Title: Abl interactor 1 (ABI1) in Equus caballus [A0A3Q2HIC5]

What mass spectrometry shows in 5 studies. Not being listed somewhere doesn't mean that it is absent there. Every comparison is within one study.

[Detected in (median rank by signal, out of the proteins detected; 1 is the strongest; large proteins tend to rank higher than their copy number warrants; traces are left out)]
myofibroblasts; rank 780 of 3200 (1 study)
superficial digital flexor tendon; rank 1400 of 4600 (1 study)
deep digital flexor tendon; rank 1400 of 3900 (1 study)
common digital extensor tendon; rank 1400 of 3800 (1 study)
articular cartilage; rank 1600 of 3000 (1 study)
left atrium; rank 2100 of 3500 (2 studies, 1600 to 2500)
right atrium; rank 2600 of 4800 (1 study)
left ventricle; rank 2600 of 4500 (1 study)
right ventricle; rank 2700 of 4600 (1 study)